Arabidopsis thaliana SWA1 Protein SLOW WALKER 1 [O82266]

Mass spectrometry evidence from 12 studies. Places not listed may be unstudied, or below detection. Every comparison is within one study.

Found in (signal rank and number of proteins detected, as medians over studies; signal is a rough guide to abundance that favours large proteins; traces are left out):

mature pollen; rank 1800 of 3700 (1 study)
cell suspension culture; rank 2300 of 4800 (1 study)
root; rank 2800 of 4800 (3 studies, 2800 to 3400)
seedling; rank 3100 of 5800 (1 study)

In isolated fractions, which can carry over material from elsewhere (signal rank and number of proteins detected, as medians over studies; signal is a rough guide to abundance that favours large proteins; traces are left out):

inflorescence, nuclei-enriched extract; rank 790 of 3200 (1 study)
cultured cells, clathrin-coated vesicles; rank 820 of 3400 (1 study)

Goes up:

Arabidopsis thaliana suspension cell cultures | phosphate vs phosphate-starved | 1.7× (n=4)
Arabidopsis thaliana suspension cell cultures | phosphite vs phosphate-starved | 1.9× (n=4)

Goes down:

seeds of Arabidopsis thaliana accession Cvi-0 vs seeds of Arabidopsis thaliana accession Col-0 | Cvi-0 vs Col-0, imbibed seeds, monosomal fraction | 2.9× (n=3)
Arabidopsis thaliana Col-0 plants | nitrogen starvation vs control with nitrogen | 4.1× (n=4)
Arabidopsis thaliana plants | nitrogen starvation vs control with nitrogen, in atg5 knockout | 6.5× (n=4)
Arabidopsis thaliana plants | nitrogen starvation vs control with nitrogen, in atg7 knockout | 4.7× (n=4)
Arabidopsis thaliana plants | nitrogen starvation vs control with nitrogen, in atg8 nine-gene mutant | 4.6× (n=4)

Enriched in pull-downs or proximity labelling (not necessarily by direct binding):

anti-FLAG immunoprecipitates from crosslinked nuclei of Arabidopsis thaliana seedlings | VRN1-FLAG line #37 IP vs IP in wild type without the transgene | 5.8× (n=2)